Homo sapiens TRBC2 – T cell receptor beta constant 2

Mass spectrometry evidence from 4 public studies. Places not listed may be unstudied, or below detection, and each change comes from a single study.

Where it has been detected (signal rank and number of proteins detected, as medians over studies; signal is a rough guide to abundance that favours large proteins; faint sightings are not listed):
  CD8+ T cell clones [#630 of 2800 (1 study)]
  naive T cells [#1300 of 5400 (1 study)]
  memory T cells [#1600 of 5500 (1 study)]

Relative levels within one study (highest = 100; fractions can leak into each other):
  COG-LL-317 cells 100, MOLT-4 cells 63, HPB-ALL cells 59, BE-13 cells 52, down to COG-LL-394h cells 7

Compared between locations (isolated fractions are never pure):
  membrane/organelle fraction vs cytosol, resting cells, in Homo sapiens CD4+ T cells: 3x higher (n=3)